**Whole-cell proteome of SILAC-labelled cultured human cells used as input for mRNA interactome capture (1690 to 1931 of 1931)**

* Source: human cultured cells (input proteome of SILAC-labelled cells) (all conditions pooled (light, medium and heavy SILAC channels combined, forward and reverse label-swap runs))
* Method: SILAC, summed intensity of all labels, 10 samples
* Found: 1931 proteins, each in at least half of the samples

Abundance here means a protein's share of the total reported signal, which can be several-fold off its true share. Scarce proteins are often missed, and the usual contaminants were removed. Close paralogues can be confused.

* HBS1L – HBS1-like protein: 12 ppm, seen in 5 of 10
* MAGOH – Protein mago nashi homolog: 12 ppm
* UTP4 – U3 small nucleolar RNA-associated protein 4 homolog: 12 ppm, seen in 9 of 10
* SLK – STE20-like serine/threonine-protein kinase: 12 ppm, seen in 9 of 10
* UBFD1 – Ubiquitin domain-containing protein UBFD1: 12 ppm, seen in 6 of 10
* PTGES2 – Prostaglandin E synthase 2: 11 ppm, seen in 7 of 10
* NUP205 – Nuclear pore complex protein Nup205: 11 ppm, seen in 8 of 10
* IVD – Isovaleryl-CoA dehydrogenase, mitochondrial: 11 ppm, seen in 6 of 10
* MRPL20 – Large ribosomal subunit protein bL20m: 11 ppm, seen in 9 of 10
* ATP6V1G1 – V-type proton ATPase subunit G 1: 11 ppm, seen in 6 of 10
* PPP1R14B – Protein phosphatase 1 regulatory subunit 14B: 11 ppm, seen in 7 of 10
* EXOSC8 – Exosome complex component RRP43: 11 ppm, seen in 6 of 10
* MRPL39 – Large ribosomal subunit protein mL39: 11 ppm, seen in 8 of 10
* HMBS – Porphobilinogen deaminase: 11 ppm, seen in 7 of 10
* MMS19 – MMS19 nucleotide excision repair protein homolog: 11 ppm, seen in 6 of 10
* ZC3H11A – Zinc finger CCCH domain-containing protein 11A: 11 ppm, seen in 9 of 10
* RBM34 – RNA-binding protein 34: 11 ppm, seen in 6 of 10
* LARP7 – La-related protein 7: 11 ppm, seen in 8 of 10
* AP1G1 – AP-1 complex subunit gamma-1: 11 ppm, seen in 7 of 10
* MAPRE2 – Microtubule-associated protein RP/EB family member 2: 11 ppm, seen in 5 of 10
* IMP3 – U3 small nucleolar ribonucleoprotein protein IMP3: 11 ppm, seen in 8 of 10
* LAMTOR2 – Ragulator complex protein LAMTOR2: 11 ppm, seen in 8 of 10
* PPM1F – Protein phosphatase 1F: 11 ppm, seen in 8 of 10
* RHEB – GTP-binding protein Rheb: 11 ppm, seen in 8 of 10
* ATL3 – Atlastin-3: 11 ppm, seen in 8 of 10
* HEATR3 – HEAT repeat-containing protein 3: 11 ppm, seen in 7 of 10
* ATG3 – Ubiquitin-like-conjugating enzyme ATG3: 11 ppm, seen in 9 of 10
* CD59 – CD59 glycoprotein: 11 ppm, seen in 6 of 10
* RPS27L – Ribosomal protein eS27-like: 11 ppm, seen in 8 of 10
* MRPL16 – Large ribosomal subunit protein uL16m: 11 ppm, seen in 6 of 10
* AKAP8L – A-kinase anchor protein 8-like: 11 ppm, seen in 9 of 10
* COIL – Coilin: 11 ppm, seen in 9 of 10
* TST – Thiosulfate sulfurtransferase: 11 ppm, seen in 7 of 10
* SURF6 – Surfeit locus protein 6: 11 ppm, seen in 5 of 10
* GDPD1 – Lysophospholipase D GDPD1: 11 ppm, seen in 6 of 10
* MAVS – Mitochondrial antiviral-signaling protein: 10 ppm, seen in 7 of 10
* UBA6 – Ubiquitin-like modifier-activating enzyme 6: 10 ppm, seen in 9 of 10
* CARS1 – Cysteine--tRNA ligase, cytoplasmic: 10 ppm, seen in 8 of 10
* NDUFC2 – NADH dehydrogenase [ubiquinone] 1 subunit C2: 10 ppm, seen in 5 of 10
* TRAPPC3 – Trafficking protein particle complex subunit 3: 10 ppm, seen in 7 of 10
* SNX3 – Sorting nexin-3: 10 ppm, seen in 7 of 10
* KDM1A – Lysine-specific histone demethylase 1A: 10 ppm
* CPNE1 – Copine-1: 10 ppm, seen in 7 of 10
* DDRGK1 – DDRGK domain-containing protein 1: 10 ppm, seen in 8 of 10
* PQBP1 – Polyglutamine-binding protein 1: 10 ppm, seen in 7 of 10
* AP1M1/AP1M2 – AP-1 complex subunit mu-1: 10 ppm, seen in 7 of 10
* MRPL50 – Large ribosomal subunit protein mL50: 10 ppm, seen in 7 of 10
* ECPAS – Proteasome adapter and scaffold protein ECM29: 10 ppm, seen in 7 of 10
* UTP6 – U3 small nucleolar RNA-associated protein 6 homolog: 10 ppm, seen in 8 of 10
* MRPL21 – Large ribosomal subunit protein bL21m: 10 ppm, seen in 7 of 10
* MRPS18B – Small ribosomal subunit protein mS40: 10 ppm, seen in 6 of 10
* PDE12 – 2',5'-phosphodiesterase 12: 10 ppm, seen in 7 of 10
* ATAD1 – Outer mitochondrial transmembrane helix translocase: 10 ppm
* MRRF – Ribosome-recycling factor, mitochondrial: 10 ppm, seen in 7 of 10
* PSMG1 – Proteasome assembly chaperone 1: 10 ppm, seen in 9 of 10
* RAB5B – Ras-related protein Rab-5B: 9.9 ppm, seen in 9 of 10
* KYAT3 – Kynurenine--oxoglutarate transaminase 3: 9.9 ppm, seen in 6 of 10
* NOC4L – Nucleolar complex protein 4 homolog: 9.8 ppm, seen in 8 of 10
* PAM16 – Mitochondrial import inner membrane translocase subunit TIM16: 9.8 ppm, seen in 7 of 10
* ZC3HAV1 – Zinc finger CCCH-type antiviral protein 1: 9.8 ppm, seen in 7 of 10
* HSPA14 – Heat shock 70 kDa protein 14: 9.7 ppm, seen in 9 of 10
* PPP1R10 – Serine/threonine-protein phosphatase 1 regulatory subunit 10: 9.7 ppm
* MYG1 – MYG1 exonuclease: 9.6 ppm, seen in 8 of 10
* NCAPG – Condensin complex subunit 3: 9.6 ppm, seen in 8 of 10
* BOP1 – Ribosome biogenesis protein BOP1: 9.5 ppm, seen in 7 of 10
* PPP2R5D/PPP2R5C – Serine/threonine-protein phosphatase 2A 56 kDa regulatory subunit delta isoform: 9.5 ppm, seen in 5 of 10
* PPP3CA/PPP3CB – Protein phosphatase 3 catalytic subunit alpha: 9.5 ppm, seen in 6 of 10
* HEBP2 – Heme-binding protein 2: 9.4 ppm, seen in 6 of 10
* CAT – Catalase: 9.4 ppm, seen in 6 of 10
* IMP4 – U3 small nucleolar ribonucleoprotein protein IMP4: 9.4 ppm, seen in 8 of 10
* RBM10 – RNA-binding protein 10: 9.4 ppm, seen in 8 of 10
* SOAT1 – Sterol O-acyltransferase 1: 9.3 ppm, seen in 7 of 10
* THOP1 – Thimet oligopeptidase: 9.3 ppm, seen in 6 of 10
* RFC3 – Replication factor C subunit 3: 9.2 ppm, seen in 7 of 10
* BCAT2 – Branched-chain-amino-acid aminotransferase, mitochondrial: 8.9 ppm, seen in 7 of 10
* LSM14A – Protein LSM14 homolog A: 8.8 ppm, seen in 8 of 10
* PAF1 – RNA polymerase II-associated factor 1 homolog: 8.8 ppm, seen in 6 of 10
* SUPV3L1 – ATP-dependent RNA helicase SUPV3L1, mitochondrial: 8.7 ppm, seen in 6 of 10
* PRPSAP1 – Phosphoribosyl pyrophosphate synthase-associated protein 1: 8.7 ppm, seen in 7 of 10
* SNX12 – Sorting nexin-12: 8.6 ppm, seen in 5 of 10
* PFDN6 – Prefoldin subunit 6: 8.6 ppm, seen in 6 of 10
* SMARCB1 – SWI/SNF-related matrix-associated actin-dependent regulator of chromatin subfamily B member 1: 8.5 ppm, seen in 6 of 10
* ARMT1 – Damage-control phosphatase ARMT1: 8.5 ppm, seen in 7 of 10
* MRPL37 – Large ribosomal subunit protein mL37: 8.5 ppm, seen in 6 of 10
* BROX – BRO1 domain-containing protein BROX: 8.4 ppm, seen in 8 of 10
* KRI1 – Protein KRI1 homolog: 8.4 ppm, seen in 5 of 10
* SORD – Sorbitol dehydrogenase: 8.4 ppm, seen in 6 of 10
* CUL2 – Cullin-2: 8.3 ppm, seen in 7 of 10
* UBQLN4 – Ubiquilin-4: 8.2 ppm, seen in 7 of 10
* AP2S1 – AP-2 complex subunit sigma: 8.2 ppm, seen in 7 of 10
* MAP2K2 – Dual specificity mitogen-activated protein kinase kinase 2: 8.1 ppm, seen in 6 of 10
* CFAP20 – Cilia- and flagella-associated protein 20: 8 ppm, seen in 7 of 10
* AGL – Glycogen debranching enzyme: 8 ppm, seen in 7 of 10
* ARL6IP5 – PRA1 family protein 3: 7.9 ppm, seen in 7 of 10
* NUP54 – Nucleoporin p54: 7.9 ppm, seen in 7 of 10
* GET4 – Golgi to ER traffic protein 4 homolog: 7.8 ppm, seen in 7 of 10
* ARL2 – ADP-ribosylation factor-like protein 2: 7.7 ppm
* ENY2 – Transcription and mRNA export factor ENY2: 7.7 ppm, seen in 6 of 10
* MID1 – E3 ubiquitin-protein ligase Midline-1: 7.7 ppm, seen in 6 of 10
* ZW10 – Centromere/kinetochore protein zw10 homolog: 7.6 ppm, seen in 6 of 10
* PLOD1 – Procollagen-lysine,2-oxoglutarate 5-dioxygenase 1: 7.6 ppm, seen in 8 of 10
* RTCA – RNA 3'-terminal phosphate cyclase: 7.6 ppm, seen in 8 of 10
* GLG1 – Golgi apparatus protein 1: 7.6 ppm, seen in 7 of 10
* MRPL19 – Large ribosomal subunit protein bL19m: 7.5 ppm, seen in 7 of 10
* TRIM25 – E3 ubiquitin/ISG15 ligase TRIM25: 7.5 ppm, seen in 7 of 10
* SPTLC1 – Serine palmitoyltransferase 1: 7.5 ppm, seen in 5 of 10
* COPS8 – COP9 signalosome complex subunit 8: 7.5 ppm, seen in 6 of 10
* TPD52 – Tumor protein D52: 7.4 ppm, seen in 6 of 10
* CHAMP1 – Chromosome alignment-maintaining phosphoprotein 1: 7.4 ppm, seen in 7 of 10
* PLEC – Plectin: 7.4 ppm, seen in 6 of 10
* UBA5 – Ubiquitin-like modifier-activating enzyme 5: 7.4 ppm, seen in 7 of 10
* MMGT1 – ER membrane protein complex subunit 5: 7.3 ppm, seen in 5 of 10
* HMGN3 – High mobility group nucleosome-binding domain-containing protein 3: 7.3 ppm, seen in 6 of 10
* IGF2R – Cation-independent mannose-6-phosphate receptor: 7.3 ppm, seen in 5 of 10
* STAM – Signal transducing adapter molecule 1: 7.2 ppm, seen in 5 of 10
* GTF2F2 – General transcription factor IIF subunit 2: 7.1 ppm, seen in 5 of 10
* CD2BP2 – CD2 antigen cytoplasmic tail-binding protein 2: 7.1 ppm, seen in 6 of 10
* SRPRA – Signal recognition particle receptor subunit alpha: 7.1 ppm, seen in 6 of 10
* IFT27 – Intraflagellar transport protein 27 homolog: 7.1 ppm
* POLR2B – DNA-directed RNA polymerase II subunit RPB2: 7 ppm, seen in 8 of 10
* RNF2 – E3 ubiquitin-protein ligase RING2: 7 ppm, seen in 5 of 10
* FLOT1 – Flotillin-1: 7 ppm, seen in 7 of 10
* AKAP1 – A-kinase anchor protein 1, mitochondrial: 7 ppm, seen in 5 of 10
* RAB5A – Ras-related protein Rab-5A: 6.9 ppm, seen in 5 of 10
* AP2A2 – AP-2 complex subunit alpha-2: 6.9 ppm, seen in 7 of 10
* FAH – Fumarylacetoacetase: 6.9 ppm, seen in 6 of 10
* NUP214 – Nuclear pore complex protein Nup214: 6.8 ppm, seen in 6 of 10
* CADM1 – Cell adhesion molecule 1: 6.8 ppm, seen in 5 of 10
* UAP1/UAP1L1 – UDP-N-acetylhexosamine pyrophosphorylase: 6.8 ppm, seen in 7 of 10
* CCDC43 – Coiled-coil domain-containing protein 43: 6.8 ppm, seen in 5 of 10
* DR1 – Protein Dr1: 6.7 ppm, seen in 6 of 10
* SCAF4/SCAF8 – SR-related and CTD-associated factor 4: 6.7 ppm, seen in 6 of 10
* TBCD – Tubulin-specific chaperone D: 6.7 ppm, seen in 8 of 10
* ATP6V1E1 – V-type proton ATPase subunit E 1: 6.7 ppm, seen in 5 of 10
* SYNJ2BP – Synaptojanin-2-binding protein: 6.6 ppm, seen in 6 of 10
* THOC6 – THO complex subunit 6: 6.5 ppm, seen in 6 of 10
* BUD31 – Protein BUD31 homolog: 6.5 ppm, seen in 6 of 10
* CSK – Tyrosine-protein kinase CSK: 6.5 ppm, seen in 7 of 10
* GCDH – Glutaryl-CoA dehydrogenase, mitochondrial: 6.3 ppm, seen in 5 of 10
* SPAG9 – C-Jun-amino-terminal kinase-interacting protein 4: 6.3 ppm, seen in 6 of 10
* MPHOSPH10 – U3 small nucleolar ribonucleoprotein protein MPP10: 6.3 ppm, seen in 5 of 10
* PIR – Pirin: 6.1 ppm, seen in 5 of 10
* UROD – Uroporphyrinogen decarboxylase: 6.1 ppm, seen in 6 of 10
* MRPL17 – Large ribosomal subunit protein bL17m: 6.1 ppm, seen in 7 of 10
* DUSP3 – Dual specificity protein phosphatase 3: 6.1 ppm, seen in 7 of 10
* STXBP3 – Syntaxin-binding protein 3: 5.9 ppm, seen in 9 of 10
* DDX20 – Probable ATP-dependent RNA helicase DDX20: 5.9 ppm, seen in 5 of 10
* RGPD3/RGPD4 – RanBP2-like and GRIP domain-containing protein 3: 5.9 ppm, seen in 5 of 10
* PRKAR1A – cAMP-dependent protein kinase type I-alpha regulatory subunit: 5.9 ppm, seen in 6 of 10
* MRPL27 – Large ribosomal subunit protein bL27m: 5.9 ppm, seen in 5 of 10
* GMFB/GMFG – Glia maturation factor beta: 5.8 ppm, seen in 5 of 10
* AFDN – Afadin: 5.8 ppm, seen in 6 of 10
* RMDN3 – Regulator of microtubule dynamics protein 3: 5.7 ppm, seen in 6 of 10
* TTC1 – Tetratricopeptide repeat protein 1: 5.7 ppm, seen in 6 of 10
* MRPS11 – Small ribosomal subunit protein uS11m: 5.7 ppm, seen in 5 of 10
* ALDH1A2/ALDH1A3 – Retinal dehydrogenase 2: 5.7 ppm, seen in 8 of 10
* KIF11 – Kinesin-like protein KIF11: 5.6 ppm, seen in 5 of 10
* PGM2 – Phosphopentomutase: 5.6 ppm, seen in 5 of 10
* CHMP1A – Charged multivesicular body protein 1a: 5.6 ppm
* PRP4K – Serine/threonine-protein kinase PRP4 homolog: 5.6 ppm, seen in 6 of 10
* PEX14 – Peroxisomal membrane protein PEX14: 5.5 ppm, seen in 6 of 10
* ARFIP2 – Arfaptin-2: 5.5 ppm, seen in 9 of 10
* PPP1R2B/PPP1R2 – Protein phosphatase inhibitor 2 family member B: 5.5 ppm, seen in 5 of 10
* TLE2/TLE1 – Transducin-like enhancer protein 2: 5.5 ppm, seen in 5 of 10
* SPR – Sepiapterin reductase: 5.5 ppm, seen in 5 of 10
* ALDH6A1 – Methylmalonate-semialdehyde/malonate-semialdehyde dehydrogenase [acylating], mitochondrial: 5.4 ppm, seen in 6 of 10
* MRPL45 – Large ribosomal subunit protein mL45: 5.4 ppm, seen in 5 of 10
* NPLOC4 – Nuclear protein localization protein 4 homolog: 5.4 ppm, seen in 6 of 10
* ILK – Scaffold protein ILK: 5.4 ppm, seen in 9 of 10
* LACTB2 – Endoribonuclease LACTB2: 5.4 ppm, seen in 7 of 10
* EMC7 – Endoplasmic reticulum membrane protein complex subunit 7: 5.4 ppm, seen in 5 of 10
* PPP1R8 – Nuclear inhibitor of protein phosphatase 1: 5.3 ppm, seen in 5 of 10
* YES1/SRC – Tyrosine-protein kinase Yes: 5.3 ppm, seen in 7 of 10
* ACAD9 – Complex I assembly factor ACAD9, mitochondrial: 5.2 ppm, seen in 5 of 10
* DNAJC11 – DnaJ homolog subfamily C member 11: 5.2 ppm, seen in 6 of 10
* CYB5R1 – NADH-cytochrome b5 reductase 1: 5.1 ppm, seen in 5 of 10
* SENP3 – Sentrin-specific protease 3: 5.1 ppm, seen in 6 of 10
* MRPS26 – Small ribosomal subunit protein mS26: 5.1 ppm, seen in 6 of 10
* SLC25A22 – Mitochondrial glutamate carrier 1: 5 ppm, seen in 5 of 10
* FAHD2A/FAHD2B – Oxaloacetate tautomerase FAHD2A, mitochondrial: 4.9 ppm, seen in 5 of 10
* MYEF2 – Myelin expression factor 2: 4.9 ppm, seen in 5 of 10
* LARS2 – Leucine--tRNA ligase, mitochondrial: 4.8 ppm, seen in 7 of 10
* USP9X/USP9Y – Ubiquitin carboxyl-terminal hydrolase 9X: 4.8 ppm, seen in 5 of 10
* GPATCH4 – G patch domain-containing protein 4: 4.8 ppm, seen in 5 of 10
* ERAL1 – GTPase Era, mitochondrial: 4.8 ppm, seen in 7 of 10
* NVL – Nuclear valosin-containing protein-like: 4.7 ppm, seen in 6 of 10
* YME1L1 – ATP-dependent zinc metalloprotease YME1L1: 4.7 ppm, seen in 6 of 10
* UBA52 – Ubiquitin-ribosomal protein eL40 fusion protein: 4.7 ppm, seen in 8 of 10
* MPDU1 – Mannose-P-dolichol utilization defect 1 protein: 4.6 ppm, seen in 8 of 10
* CUL5 – Cullin-5: 4.6 ppm, seen in 5 of 10
* MTARC1/MTARC2 – Mitochondrial amidoxime-reducing component 1: 4.6 ppm, seen in 5 of 10
* DDX24 – ATP-dependent RNA helicase DDX24: 4.5 ppm, seen in 7 of 10
* NUDCD2 – NudC domain-containing protein 2: 4.5 ppm, seen in 5 of 10
* KRT18 – Keratin, type I cytoskeletal 18: 4.5 ppm, seen in 5 of 10
* PRRC1 – Protein PRRC1: 4.5 ppm, seen in 5 of 10
* TRIP13 – Pachytene checkpoint protein 2 homolog: 4.4 ppm, seen in 5 of 10
* PPP4C – Serine/threonine-protein phosphatase 4 catalytic subunit: 4.3 ppm, seen in 5 of 10
* DHRS7B – Dehydrogenase/reductase SDR family member 7B: 4.3 ppm, seen in 6 of 10
* AKAP8 – A-kinase anchor protein 8: 4.2 ppm, seen in 5 of 10
* POLR2L – DNA-directed RNA polymerases I, II, and III subunit RPABC5: 4.2 ppm, seen in 6 of 10
* GBF1 – Golgi-specific brefeldin A-resistance guanine nucleotide exchange factor 1: 4.1 ppm, seen in 7 of 10
* RPS6KA1/RPS6KA3 – Ribosomal protein S6 kinase alpha-1: 4.1 ppm, seen in 5 of 10
* GYG1 – Glycogenin-1: 4.1 ppm, seen in 5 of 10
* FLNC – Filamin-C: 4.1 ppm, seen in 5 of 10
* PDHX – Pyruvate dehydrogenase protein X component, mitochondrial: 4 ppm, seen in 5 of 10
* ACOT9 – Acyl-coenzyme A thioesterase 9, mitochondrial: 4 ppm, seen in 5 of 10
* KRT8 – Keratin, type II cytoskeletal 8: 4 ppm, seen in 6 of 10
* AP3B1 – AP-3 complex subunit beta-1: 4 ppm, seen in 5 of 10
* NCKAP1 – Nck-associated protein 1: 4 ppm, seen in 6 of 10
* MRPL18 – Large ribosomal subunit protein uL18m: 3.9 ppm, seen in 5 of 10
* GINS2 – DNA replication complex GINS protein PSF2: 3.8 ppm, seen in 6 of 10
* SNTB2 – Beta-2-syntrophin: 3.8 ppm, seen in 8 of 10
* COA7 – Cytochrome c oxidase assembly factor 7: 3.7 ppm, seen in 6 of 10
* CYFIP1/CYFIP2 – Cytoplasmic FMR1-interacting protein 1: 3.7 ppm, seen in 5 of 10
* MRPL9 – Large ribosomal subunit protein bL9m: 3.7 ppm, seen in 5 of 10
* NLE1 – Notchless protein homolog 1: 3.6 ppm, seen in 5 of 10
* GNS – N-acetylglucosamine-6-sulfatase: 3.5 ppm, seen in 5 of 10
* MRPL41 – Large ribosomal subunit protein mL41: 3.5 ppm, seen in 5 of 10
* SCRIB – Protein scribble homolog: 3.5 ppm, seen in 6 of 10
* MPC2 – Mitochondrial pyruvate carrier 2: 3.4 ppm, seen in 6 of 10
* ECHDC1 – Ethylmalonyl-CoA decarboxylase: 3.3 ppm, seen in 5 of 10
* PLS1 – Plastin-1: 3.3 ppm, seen in 5 of 10
* RPP30 – Ribonuclease P protein subunit p30: 3.3 ppm, seen in 5 of 10
* WDR75 – WD repeat-containing protein 75: 3.2 ppm, seen in 5 of 10
* NUP98 – Nuclear pore complex protein Nup98-Nup96: 3.2 ppm, seen in 6 of 10
* UBE2O – (E3-independent) E2 ubiquitin-conjugating enzyme: 3.2 ppm, seen in 5 of 10
* LARP4 – La-related protein 4: 3.2 ppm, seen in 7 of 10
* PRC1 – Protein regulator of cytokinesis 1: 3.1 ppm, seen in 5 of 10
* GLB1 – Beta-galactosidase: 3.1 ppm, seen in 5 of 10
* TARS2 – Threonine--tRNA ligase, mitochondrial: 2.9 ppm, seen in 5 of 10
* NDUFB1 – NADH dehydrogenase [ubiquinone] 1 beta subcomplex subunit 1: 2.9 ppm, seen in 5 of 10
* DIAPH1 – Protein diaphanous homolog 1: 2.8 ppm, seen in 5 of 10
* PPP6R3 – Serine/threonine-protein phosphatase 6 regulatory subunit 3: 2.8 ppm, seen in 5 of 10
* HELLS – Lymphoid-specific helicase: 2.7 ppm, seen in 5 of 10
* WDR26 – WD repeat-containing protein 26: 2.5 ppm, seen in 5 of 10
* GTPBP10 – GTP-binding protein 10: 2.4 ppm, seen in 5 of 10
* FANCI – Fanconi anemia group I protein: 2.2 ppm, seen in 5 of 10
* SMCHD1 – Structural maintenance of chromosomes flexible hinge domain-containing protein 1: 2.1 ppm, seen in 5 of 10
* GOLGA2 – Golgin subfamily A member 2: 2 ppm, seen in 5 of 10
* DHX16 – Pre-mRNA-splicing factor ATP-dependent RNA helicase DHX16: 1.9 ppm, seen in 5 of 10
* CCDC12 – Coiled-coil domain-containing protein 12: 1.6 ppm, seen in 9 of 10
* FLII – Protein flightless-1 homolog: 0.19 ppm, seen in 5 of 10